TCF19 Transcription factor 19, Homo sapiens

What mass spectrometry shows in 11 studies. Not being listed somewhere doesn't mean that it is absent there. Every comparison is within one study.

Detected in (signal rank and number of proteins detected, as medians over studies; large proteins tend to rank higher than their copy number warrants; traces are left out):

Jurkat cells — rank 4700 of 7500 (1 study)
Merkel cell carcinoma xenograft tumor (Homo sapiens with Mus musculus) — rank 6800 of 11000 (1 study)
NCI-H660 cells — rank 6400 of 9500 (1 study)

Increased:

large cell neuroendocrine carcinoma vs adenocarcinoma [early-stage non-small cell lung cancer tumours]: 1.4-fold (n=10)
A-83-01 vs no inhibitor, both with TGFb [human LX2 hepatic stellate cells]: 1.9-fold (n=3)
DOT1L inhibitor plus EZH2 inhibitor vs DMSO [human OCI-Ly8 diffuse large B cell lymphoma cells]: 1.7-fold (n=4)
temozolomide for 6 days vs untreated [human U251 glioblastoma cells under continuous temozolomide treatment]: quantified only in Day 6 (n=5)
temozolomide for 10 days vs untreated [human U251 glioblastoma cells under continuous temozolomide treatment]: quantified only in Day 10 (n=5)

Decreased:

gefitinib (48 h) vs untreated, both with control siRNA [human A431 epidermoid carcinoma cells]: 1.5-fold (n=3)
DMAG-17 (3 days) vs untreated [proliferative early-passage human IMR90 lung fibroblasts]: quantified only in untreated (n=3)
serum starvation (0.01% FBS, 1 day) vs complete medium [proliferative early-passage human IMR90 lung fibroblasts]: quantified only in untreated (n=3)
replicative senescence vs proliferative [human IMR90 lung fibroblasts]: 1.7-fold (n=4)
replicative senescence vs proliferative, both treated with 8 uM Bortezomib for 4 h [human IMR90 lung fibroblasts]: 1.8-fold (n=4)
palbociclib (24 h) vs DMSO [human MM.1S multiple myeloma cells]: 1.7-fold (n=2)
YKL-06-102 (24 h) vs DMSO [human MM.1S multiple myeloma cells]: 1.5-fold (n=2)
compound T (48 h) vs DMSO [human NCI-H660 cells]: 1.7-fold (n=3)

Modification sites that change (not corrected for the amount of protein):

T263 phosphorylation (Q9Y242): MRTX1257 (24 h) vs DMSO [human NCI-H358 lung cancer cells]: 1.7-fold lower (n=4)
T263 phosphorylation (Q9Y242): MRTX1257 (72 h) vs DMSO [human NCI-H358 lung cancer cells]: 1.5-fold higher (n=4)
T263 phosphorylation (Q9Y242): MRTX1257 (24 h) vs DMSO [human MIA PaCa-2 pancreatic cancer cells]: 1.7-fold lower (n=4)